# Pseudomonas putida PP_4804 – Lipoprotein, rare lipoprotein A family [Q88DM1]

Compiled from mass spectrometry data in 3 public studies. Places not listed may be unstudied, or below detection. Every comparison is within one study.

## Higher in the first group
acetate-evolved clone vs parental strain, both grown in 100 mM acetate [genome-reduced Pseudomonas putida KT2440 SEM1.4 cells grown on acetate minimal medium]: 6.4x (n=4)
gacA E197K and fabB L77P double mutant vs parental strain, both grown in 100 mM acetate [genome-reduced Pseudomonas putida KT2440 SEM1.4 cells grown on acetate minimal medium]: 7.3x (n=4)

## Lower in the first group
evolved strain LSM1 vs parental strain JE3692, both in high sugar mixture medium [cells of engineered Pseudomonas putida KT2440 strains]: 4.9x (n=4)
high sugar mixture vs glucose minimal medium, evolved strain LSM1 [cells of engineered Pseudomonas putida KT2440 strains]: 10x (n=4)
24 h vs 8 h in deepwell plates [Pseudomonas putida KT2440 engineered strain 2595]: quantified only in deepwell 8 h (n=3)
48 h vs 8 h in deepwell plates [Pseudomonas putida KT2440 engineered strain 2595]: quantified only in deepwell 8 h (n=3)
24 h vs 8 h in tubes [Pseudomonas putida KT2440 engineered strain 2595]: quantified only in tube 8 h (n=3)
48 h vs 8 h in tubes [Pseudomonas putida KT2440 engineered strain 2595]: quantified only in tube 8 h (n=3)